## Copine-8 (MGAL_10B008809), Mytilus galloprovincialis

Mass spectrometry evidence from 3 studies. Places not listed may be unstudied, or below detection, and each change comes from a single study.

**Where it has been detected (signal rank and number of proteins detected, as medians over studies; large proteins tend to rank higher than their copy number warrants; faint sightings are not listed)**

• oocytes; no. 480 of 2700 (1 study)
• hemocytes; no. 450 of 1100 (1 study)
• gill; no. 1400 of 3600 (1 study)